== Effect of Saccharina latissima fucoidan on the proteome of IL-4/IL-13-polarized human THP-1 macrophages ==

PMA-differentiated THP-1 macrophages were polarized toward an M2-like state with IL-4 and IL-13 for 48 hours, either with or without fucoidan from the brown alga Saccharina latissima, a sulfated fucose-rich polysaccharide reported to be anti-inflammatory.

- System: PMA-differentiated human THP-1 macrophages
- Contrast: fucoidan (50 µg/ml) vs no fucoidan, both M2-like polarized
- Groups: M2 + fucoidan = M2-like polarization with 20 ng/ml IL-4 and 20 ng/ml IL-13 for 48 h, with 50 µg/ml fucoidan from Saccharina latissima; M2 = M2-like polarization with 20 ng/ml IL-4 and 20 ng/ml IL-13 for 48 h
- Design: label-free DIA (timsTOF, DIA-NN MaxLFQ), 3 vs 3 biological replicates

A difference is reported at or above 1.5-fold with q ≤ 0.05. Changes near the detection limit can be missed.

Of 5704 proteins tested, 5 were higher and 2 lower in “M2 + fucoidan” than in “M2”.

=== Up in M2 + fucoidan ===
- LYZ (Lysozyme C) — 1.8-fold, 3/3 agree, q=0.02
- C4A (Complement C4-A) — 1.8-fold, 3/3 agree, q=0.02
- HLA-DRB1 (HLA class II histocompatibility antigen, DRB1 beta chain) — 1.7-fold, 3/3 agree, q=0.02
- PLD3 (5'-3' exonuclease PLD3) — 1.6-fold, 3/3 agree, q=0.01
- HLA-DRA (HLA class II histocompatibility antigen, DR alpha chain) — 1.6-fold, 3/3 agree, q=0.02

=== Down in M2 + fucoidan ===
- ITGAM (Integrin alpha-M) — 1.7-fold, 3/3 agree, q=0.01
- ITGAX (Integrin alpha-X) — 1.6-fold, 3/3 agree, q=0.01

Fucoidan changes very little under these conditions: lysozyme, complement C4-A, PLD3 and HLA-DR chains rise slightly, while the beta-2 integrin partners CD11b (ITGAM) and CD11c (ITGAX) fall.